== receptor protein-tyrosine kinase (Ephb2), Rattus norvegicus ==

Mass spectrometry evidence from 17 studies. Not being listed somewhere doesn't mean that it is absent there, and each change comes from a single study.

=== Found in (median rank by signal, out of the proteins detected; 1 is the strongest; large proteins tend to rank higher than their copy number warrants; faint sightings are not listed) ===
- urine: rank 1000 of 1900 (1 study)
- cerebellum molecular layer: rank 1800 of 5100 (1 study)
- cortical neurons: rank 2200 of 4700 (1 study)
- hippocampus: rank 2600 of 5600 (5 studies, 1800 to 4500)
- primitive heart tube: rank 3100 of 7100 (1 study)
- cerebellar white matter: rank 2700 of 4900 (1 study)
- neurointermediate lobe of pituitary: rank 3700 of 7400 (2 studies, 3400 to 4000)
- R28 cells: rank 2900 of 4200 (1 study)
- heart primordium: rank 3800 of 7200 (1 study)
- medial prefrontal cortex: rank 3100 of 4500 (1 study)
- INS-1E cells: rank 4900 of 10000 (1 study)
- kidney tubules: rank 3700 of 5900 (1 study)
- frontal cortex: rank 4300 of 6700 (1 study)
- glomerulus: rank 4200 of 6200 (1 study)

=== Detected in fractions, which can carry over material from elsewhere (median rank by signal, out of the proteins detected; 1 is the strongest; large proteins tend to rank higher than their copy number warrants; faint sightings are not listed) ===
- cortical neurons, cell surface: rank 43 of 830 (1 study)
- L6 myoblasts, membranes: rank 650 of 6200 (1 study)

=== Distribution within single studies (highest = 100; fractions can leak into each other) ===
- fractions of INS-1E cells: nucleus 100, membranes 52, whole 48, cytoplasm 10

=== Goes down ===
- NHE6 knockout vs wild type — hippocampus of 8.5-month-old male rats — 1.3× (n=7)
- 3 days of differentiation vs undifferentiated myoblasts — membrane-enriched fraction of rat L6 myoblast cell line differentiated into myotubes — 1.5× (n=3)
- 7-day myotubes vs undifferentiated myoblasts — membrane-enriched fraction of rat L6 myoblast cell line differentiated into myotubes — 2× (n=3)

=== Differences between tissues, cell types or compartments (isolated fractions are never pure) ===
- cytoplasm vs total lysate — Rattus norvegicus INS-1E cells — 6× lower (n=3)
- nucleus vs total lysate — Rattus norvegicus INS-1E cells — 1.9× higher (n=3)